rpoB1 (DNA-directed RNA polymerase subunit beta) in Methanococcus maripaludis

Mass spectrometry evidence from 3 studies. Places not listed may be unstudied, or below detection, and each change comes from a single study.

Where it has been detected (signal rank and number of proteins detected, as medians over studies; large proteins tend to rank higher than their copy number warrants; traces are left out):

cultured cells; rank 120 of 730 (3 studies, 100 to 180)
cultured cells (Methanococcus maripaludis with Desulfovibrio vulgaris); rank 750 of 3000 (1 study)

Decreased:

HR2 coculture sample 1000 vs ancestral coculture, in syntrophic coculture of Methanococcus maripaludis and Desulfovibrio vulgaris: 1.8× (n=5)